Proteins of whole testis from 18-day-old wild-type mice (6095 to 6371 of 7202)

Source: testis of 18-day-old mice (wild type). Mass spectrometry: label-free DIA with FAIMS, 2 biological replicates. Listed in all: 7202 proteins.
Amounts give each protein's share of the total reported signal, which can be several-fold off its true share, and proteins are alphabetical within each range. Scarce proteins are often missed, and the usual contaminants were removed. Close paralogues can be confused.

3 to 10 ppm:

| symbol | name |
| --- | --- |
| Abcc4 | ATP-binding cassette sub-family C member 4 |
| Abtb2 | Ankyrin repeat and BTB/POZ domain-containing protein 2 |
| Acd | Adrenocortical dysplasia protein |
| Adad2 | Adenosine deaminase domain-containing protein 2 |
| Adissp | Adipose-secreted signaling protein |
| Aif1l | Allograft inflammatory factor 1-like |
| Ak6 | Adenylate kinase isoenzyme 6 |
| Ankrd27 | Ankyrin repeat domain-containing protein 27 |
| Ankrd46 | Ankyrin repeat domain-containing protein 46 |
| Ap4e1 | AP-4 complex subunit epsilon-1 |
| Apaf1 | Apoptotic protease-activating factor 1 |
| Aph1a | Gamma-secretase subunit APH-1A |
| Aptx | Aprataxin |
| Arhgef17 | Rho guanine nucleotide exchange factor 17 |
| Armcx2 | Armadillo repeat-containing X-linked protein 2 |
| Atg13 | Autophagy-related protein 13 |
| Atg14 | Beclin 1-associated autophagy-related key regulator |
| Atp8a1 | Phospholipid-transporting ATPase IA |
| Bax | Apoptosis regulator BAX |
| Bcar3 | Breast cancer anti-estrogen resistance protein 3 homolog |
| Bpgm | Bisphosphoglycerate mutase |
| Brd1 | Bromodomain-containing protein 1 |
| Brf1 | Transcription factor IIIB 90 kDa subunit |
| Brsk2 | Serine/threonine-protein kinase BRSK2 |
| C5 | Complement C5 |
| Cblb | E3 ubiquitin-protein ligase CBL-B |
| Cbx8 | Chromobox protein homolog 8 |
| Ccdc170 | Coiled-coil domain containing 170 |
| Ccdc61 | Centrosomal protein CCDC61 |
| Ccdc69 | Coiled-coil domain-containing protein 69 |
| Ccnl2 | Cyclin-L2 |
| Cdca7l | Cell division cycle-associated 7-like protein |
| Cdk19 | Cyclin-dependent kinase 19 |
| Cdkal1 | Threonylcarbamoyladenosine tRNA methylthiotransferase |
| Cep120 | Centrosomal protein of 120 kDa |
| Cep250 | Centrosome-associated protein CEP250 |
| Cep290 | Centrosomal protein of 290 kDa |
| Cep41 | Centrosomal protein of 41 kDa |
| Cep68 | Centrosomal protein of 68 kDa |
| Cetn3 | Centrin-3 |
| Chaf1b | Chromatin assembly factor 1 subunit B |
| Ciao3 | Cytosolic iron-sulfur assembly component 3 |
| Ckap2l | Cytoskeleton-associated protein 2-like |
| Clec10a | C-type lectin domain family 10 member A |
| Cluap1 | Clusterin-associated protein 1 |
| Cmpk2 | UMP-CMP kinase 2, mitochondrial |
| Cnnm4 | Metal transporter CNNM4 |
| Colec12 | Collectin-12 |
| Commd1 | COMM domain-containing protein 1 |
| Cpne2 | Copine-2 |
| Ctdnep1 | CTD nuclear envelope phosphatase 1 |
| Cth | Cystathionine gamma-lyase |
| Dgke | Diacylglycerol kinase epsilon |
| Dgkq | Diacylglycerol kinase theta |
| Dhx33 | ATP-dependent RNA helicase DHX33 |
| Dmrtc1b | DMRT-like family C1b |
| Dna2 | DNA replication ATP-dependent helicase/nuclease DNA2 |
| Dnaaf1 | Dynein axonemal assembly factor 1 |
| Dnajb2 | DnaJ homolog subfamily B member 2 |
| Dock8 | Dedicator of cytokinesis protein 8 |
| Dpy19l4 | Probable C-mannosyltransferase DPY19L4 |
| Drosha | Ribonuclease 3 |
| Dst | Dystonin |
| Dtnbp1 | Dysbindin |
| Dtx1 | E3 ubiquitin-protein ligase DTX1 |
| Dzip3 | E3 ubiquitin-protein ligase DZIP3 |
| Ecd | Protein ecdysoneless homolog |
| Ecm2 | Extracellular matrix protein 2 |
| Eif2ak2 | Interferon-induced, double-stranded RNA-activated protein kinase |
| Eif2ak3 | Eukaryotic translation initiation factor 2-alpha kinase 3 |
| Elf2 | ETS-related transcription factor Elf-2 |
| Endod1 | Endonuclease domain-containing 1 protein |
| Espl1 | Separin |
| Ess2 | Splicing factor ESS-2 homolog |
| Fam135a | Protein FAM135A |
| Fam178b | Protein FAM178B |
| Fam193a | Protein FAM193A |
| Fam3a | Protein FAM3A |
| Fam83d | Protein FAM83D |
| Farp1 | FERM, ARHGEF and pleckstrin domain-containing protein 1 |
| Fbxl15 | F-box/LRR-repeat protein 15 |
| Fbxo46 | F-box only protein 46 |
| Fgd6 | FYVE, RhoGEF and PH domain-containing protein 6 |
| Fig4 | Polyphosphoinositide phosphatase |
| Fis1 | Mitochondrial fission 1 protein |
| Fiz1 | Flt3-interacting zinc finger protein 1 |
| Fnbp1 | Formin-binding protein 1 |
| Foxj3 | Forkhead box protein J3 |
| Frzb | Secreted frizzled-related protein 3 |
| Gabpb2 | GA-binding protein subunit beta-2 |
| Galc | Galactocerebrosidase |
| Gata4 | Transcription factor GATA-4 |
| Gga2 | ADP-ribosylation factor-binding protein GGA2 |
| Ghdc | GH3 domain-containing protein |
| Glipr1l2 | GLIPR1-like protein 2 |
| Gmpr | GMP reductase 1 |
| Golm2 | Protein GOLM2 |
| Gpc1 | Glypican-1 |
| Gpr107 | Protein GPR107 |
| Gprasp2 | G-protein coupled receptor-associated sorting protein 2 |
| Gucy1a1 | Guanylate cyclase soluble subunit alpha-1 |
| Heca | Hdc homolog, cell cycle regulator |
| Hlcs | Biotin--protein ligase |
| Hmbox1 | Homeobox-containing protein 1 |
| Hmmr | Hyaluronan mediated motility receptor |
| Hyal2 | Hyaluronidase-2 |
| Icam1 | Intercellular adhesion molecule 1 |
| Iffo1 | Non-homologous end joining factor IFFO1 |
| Ifih1 | Interferon-induced helicase C domain-containing protein 1 |
| Ifrd2 | Interferon-related developmental regulator 2 |
| Ift27 | Intraflagellar transport protein 27 homolog |
| Igkv4-61 | Immunoglobulin kappa chain variable 4-61 |
| Igtp | Immunity-related GTPase family M protein 3 |
| Insr | Insulin receptor |
| Ip6k1 | Inositol hexakisphosphate kinase 1 |
| Iqsec2 | IQ motif and SEC7 domain-containing protein 2 |
| Itga7 | Integrin alpha-7 |
| Kctd6 | BTB/POZ domain-containing protein KCTD6 |
| Kif1c | Kinesin-like protein KIF1C |
| Klhdc3 | Kelch domain-containing protein 3 |
| Kmt5c | Histone-lysine N-methyltransferase KMT5C |
| Kri1 | Protein KRI1 homolog |
| Kyat1 | Kynurenine--oxoglutarate transaminase 1 |
| L3mbtl4 | Lethal(3)malignant brain tumor-like protein 4 |
| Lancl3 | LanC-like protein 3 |
| Lin28b | Protein lin-28 homolog B |
| Lrrk2 | Leucine-rich repeat serine/threonine-protein kinase 2 |
| Macrod1 | ADP-ribose glycohydrolase MACROD1 |
| Malt1 | Mucosa-associated lymphoid tissue lymphoma translocation protein 1 homolog |
| Map2 | Microtubule-associated protein 2 |
| Map2k5 | Dual specificity mitogen-activated protein kinase kinase 5 |
| Map7d3 | MAP7 domain-containing protein 3 |
| Mapkap1 | Target of rapamycin complex 2 subunit MAPKAP1 |
| Mbnl3 | Muscleblind-like protein 3 |
| Mcm8 | DNA helicase MCM8 |
| Mcur1 | Mitochondrial calcium uniporter regulator 1 |
| Mdk | Midkine |
| Med12 | Mediator of RNA polymerase II transcription subunit 12 |
| Med24 | Mediator of RNA polymerase II transcription subunit 24 |
| Med31 | Mediator of RNA polymerase II transcription subunit 31 |
| Mef2d | Myocyte-specific enhancer factor 2D |
| Mettl5 | rRNA N(6)-adenosine-methyltransferase METTL5 |
| Mfap2 | Microfibrillar-associated protein 2 |
| Mlkl | Mixed lineage kinase domain-like protein |
| Mpdz | Multiple PDZ domain protein |
| Mplkip | M-phase-specific PLK1-interacting protein |
| Mrpl27 | Large ribosomal subunit protein bL27m |
| Nacc2 | Nucleus accumbens-associated protein 2 |
| Naf1 | H/ACA ribonucleoprotein complex non-core subunit NAF1 |
| Nbeal1 | Neurobeachin like 1 |
| Ncoa7 | Nuclear receptor coactivator 7 |
| Ndst1 | Bifunctional heparan sulfate N-deacetylase/N-sulfotransferase 1 |
| Nepro | Nucleolus and neural progenitor protein |
| Nfib | Nuclear factor 1 B-type |
| Nfx1 | Transcriptional repressor NF-X1 |
| Nfya | Nuclear transcription factor Y subunit alpha |
| Nhp2 | H/ACA ribonucleoprotein complex subunit 2 |
| Nptx2 | Neuronal pentraxin-2 |
| Nthl1 | Endonuclease III-like protein 1 |
| Orc1 | Origin recognition complex subunit 1 |
| Otud7b | OTU domain-containing protein 7B |
| Pag1 | Phosphoprotein associated with glycosphingolipid-enriched microdomains 1 |
| Paqr7 | Membrane progestin receptor alpha |
| Parp3 | Protein mono-ADP-ribosyltransferase PARP3 |
| Pced1b | PC-esterase domain-containing protein 1B |
| Pcgf5 | Polycomb group RING finger protein 5 |
| Pcmtd1 | Protein-L-isoaspartate O-methyltransferase domain-containing protein 1 |
| Pde10a | cAMP and cAMP-inhibited cGMP 3',5'-cyclic phosphodiesterase 10A |
| Phf14 | PHD finger protein 14 |
| Pld6 | Mitochondrial cardiolipin hydrolase |
| Plekhm2 | Pleckstrin homology domain-containing family M member 2 |
| Plekho1 | Pleckstrin homology domain-containing family O member 1 |
| Poc1a | POC1 centriolar protein homolog A |
| Polg2 | DNA polymerase subunit gamma-2 |
| Pon2 | Serum paraoxonase/arylesterase 2 |
| Ppm1l | Protein phosphatase 1L |
| Ppp1r12b | Protein phosphatase 1 regulatory subunit 12B |
| Ppp2r5a | Serine/threonine-protein phosphatase 2A 56 kDa regulatory subunit alpha isoform |
| Prkca | Protein kinase C alpha type |
| Prkce | Protein kinase C epsilon type |
| Prr12 | Proline-rich protein 12 |
| Pten | Phosphatidylinositol 3,4,5-trisphosphate 3-phosphatase and dual-specificity protein phosphatase PTEN |
| Ptprg | Receptor-type tyrosine-protein phosphatase gamma |
| Pus7l | Pseudouridylate synthase PUS7L |
| Q6PIU9 | Uncharacterized protein FLJ45252 homolog |
| Q8VE95 | UPF0598 protein C8orf82 homolog |
| Ralgps2 | Ras-specific guanine nucleotide-releasing factor RalGPS2 |
| Rasal1 | RasGAP-activating-like protein 1 |
| Rbm33 | RNA-binding protein 33 |
| Rbpms2 | RNA-binding protein with multiple splicing 2 |
| Rcbtb1 | RCC1 and BTB domain-containing protein 1 |
| Rcor3 | REST corepressor 3 |
| Rer1 | Protein RER1 |
| Retsat | All-trans-retinol 13,14-reductase |
| Rfx2 | DNA-binding protein RFX2 |
| Rgl2 | Ral guanine nucleotide dissociation stimulator-like 2 |
| Rgs12 | Regulator of G-protein signaling 12 |
| Rlig1 | RNA ligase 1 |
| Rpgrip1l | Protein fantom |
| Rpusd4 | Pseudouridylate synthase RPUSD4, mitochondrial |
| Rrm2b | Ribonucleoside-diphosphate reductase subunit M2 B |
| Rspry1 | RING finger and SPRY domain-containing protein 1 |
| Rsrc1 | Serine/Arginine-related protein 53 |
| Samd8 | Sphingomyelin synthase-related protein 1 |
| Serpina10 | Protein Z-dependent protease inhibitor |
| Setdb2 | Histone-lysine N-methyltransferase SETDB2 |
| Sike1 | Suppressor of IKBKE 1 |
| Sipa1l2 | Signal-induced proliferation-associated 1-like protein 2 |
| Sirt5 | NAD-dependent protein deacylase sirtuin-5, mitochondrial |
| Slc25a14 | Brain mitochondrial carrier protein 1 |
| Slc25a16 | Solute carrier family 25 member 16 |
| Slc25a22 | Mitochondrial glutamate carrier 1 |
| Slc30a7 | Zinc transporter 7 |
| Smarcal1 | SWI/SNF-related matrix-associated actin-dependent regulator of chromatin subfamily A-like protein 1 |
| Smg9 | Nonsense-mediated mRNA decay factor SMG9 |
| Smyd3 | Histone-lysine N-methyltransferase SMYD3 |
| Sparcl1 | SPARC-like protein 1 |
| Spout1 | 28S rRNA (uridine-N(3))-methyltransferase |
| Srebf2 | Sterol regulatory element-binding protein 2 |
| Stx7 | Syntaxin-7 |
| Synj2 | Synaptojanin-2 |
| Synpo | Synaptopodin |
| Syt7 | Synaptotagmin-7 |
| Szt2 | KICSTOR complex protein SZT2 |
| Tab3 | TGF-beta-activated kinase 1 and MAP3K7-binding protein 3 |
| Taf5l | TAF5-like RNA polymerase II p300/CBP-associated factor-associated factor 65 kDa subunit 5L |
| Tbc1d24 | TBC1 domain family member 24 |
| Tbc1d7 | TBC1 domain family member 7 |
| Tceal3 | Transcription elongation factor A protein-like 3 |
| Terf1 | Telomeric repeat-binding factor 1 |
| Thap12 | 52 kDa repressor of the inhibitor of the protein kinase |
| Tjap1 | Tight junction-associated protein 1 |
| Tle4 | Transducin-like enhancer protein 4 |
| Tmed8 | Protein TMED8 |
| Tmem119 | Transmembrane protein 119 |
| Tmem254 | Transmembrane protein 254 |
| Tns2 | Tensin-2 |
| Tonsl | Tonsoku-like protein |
| Trappc10 | Trafficking protein particle complex subunit 10 |
| Trmt10a | tRNA methyltransferase 10 homolog A |
| Trmt11 | tRNA (guanine(10)-N(2))-methyltransferase TRMT11 |
| Trpm7 | Transient receptor potential cation channel subfamily M member 7 |
| Ttc33 | Tetratricopeptide repeat protein 33 |
| Ttc39c | Tetratricopeptide repeat protein 39C |
| Ttc7b | Tetratricopeptide repeat protein 7B |
| Ttc9c | Tetratricopeptide repeat protein 9C |
| Ttf2 | Transcription termination factor 2 |
| Ttyh1 | Protein tweety homolog 1 |
| Ttyh2 | Protein tweety homolog 2 |
| Txnl4b | Thioredoxin-like protein 4B |
| Tyro3 | Tyrosine-protein kinase receptor TYRO3 |
| Uckl1 | Uridine-cytidine kinase-like 1 |
| Ulk3 | Serine/threonine-protein kinase ULK3 |
| Unc13d | Protein unc-13 homolog D |
| Upf3a | UPF3 regulator of nonsense transcripts homolog A (Yeast) |
| Upf3b | UPF3 regulator of nonsense transcripts homolog B (yeast) |
| Usp30 | Ubiquitin carboxyl-terminal hydrolase 30 |
| Usp42 | Ubiquitin carboxyl-terminal hydrolase 42 |
| Usp54 | Ubiquitin carboxyl-terminal hydrolase 54 |
| Utp11 | Probable U3 small nucleolar RNA-associated protein 11 |
| Vwf | von Willebrand factor |
| Wdfy1 | WD repeat and FYVE domain-containing protein 1 |
| Wdfy2 | WD repeat and FYVE domain-containing protein 2 |
| Wdfy3 | WD repeat and FYVE domain-containing protein 3 |
| Wdr45 | WD repeat domain phosphoinositide-interacting protein 4 |
| Wdr73 | Integrator complex assembly factor WDR73 |
| Wdr89 | WD repeat-containing protein 89 |
| Whr1 | Winged helix repair factor 1 |
| Yeats2 | YEATS domain-containing protein 2 |
| Ythdc1 | YTH domain-containing protein 1 |
| Zfp384 | Zinc finger protein 384 |
| Znf148 | Zinc finger protein 148 |
| Znf346 | Zinc finger protein 346 |
| Znf385a | Zinc finger protein 385A |
| Znf511 | Zinc finger protein 511 |
| Znf771 | Zinc finger protein 771 |
| Znf787 | Zinc finger protein 787 |